Title: MVP1 (Inactive GDSL esterase/lipase-like protein 25) in Arabidopsis thaliana

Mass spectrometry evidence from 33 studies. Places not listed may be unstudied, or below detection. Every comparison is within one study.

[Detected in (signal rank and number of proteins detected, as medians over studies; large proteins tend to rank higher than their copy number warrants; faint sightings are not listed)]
leaf	rank 1200 of 2800 (3 studies, 1200 to 2200)
seedling	rank 1600 of 4400 (14 studies, middle half 1300 to 2300)
root	rank 2500 of 5700 (6 studies, 1500 to 5100)
leaf epidermis (Arabidopsis thaliana with Fusarium graminearum)	rank 2000 of 3600 (1 study)
whole plant	rank 2400 of 4500 (4 studies, 1800 to 3900)
seed	rank 4500 of 7800 (1 study)

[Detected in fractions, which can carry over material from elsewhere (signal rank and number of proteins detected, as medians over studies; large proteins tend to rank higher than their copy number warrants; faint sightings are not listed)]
root, plasma membrane	rank 540 of 4800 (1 study)

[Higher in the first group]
seeds of Arabidopsis thaliana accession Col-0 | imbibed (48 h) vs after-ripened seeds, monosomal fraction | 14× (n=3)
3-day-old Arabidopsis thaliana seedlings | bpg2 mutant with heterozygous uS10c deletion vs wild type | 2.1× (n=3)
12-day-old Arabidopsis thaliana seedlings | snap33-1 mutant vs wild type | 12× (n=3)
6-day-old Arabidopsis thaliana Col-0 seedlings | lincomycin vs untreated, in Col-0 | 2.1× (n=3)
6-day-old Arabidopsis thaliana gun1-102 mutant seedlings | lincomycin vs untreated, in gun1-102 mutant | 2× (n=3)
8-day-old dark-grown seedlings of Arabidopsis thaliana | lon1-1 mutant vs wild type Col-0 | 1.8× (n=3)
whole Arabidopsis thaliana plants | var1-1 mutant vs wild type, under cold stress at 12 °C | quantified only in var1 cold (n=3)

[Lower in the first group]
seeds of Arabidopsis thaliana accession Cvi-0 vs seeds of Arabidopsis thaliana accession Col-0 | Cvi-0 vs Col-0, imbibed seeds, monosomal fraction | 9.9× (n=3)
seeds of Arabidopsis thaliana accession Cvi-0 vs seeds of Arabidopsis thaliana accession Col-0 | Cvi-0 vs Col-0, imbibed seeds, polysomal fraction | 7.6× (n=3)
whole seedlings of Arabidopsis thaliana Col-0 grown 3 days in the dark | 96 h white light vs 0 h (etiolated) | 1.9× (n=3)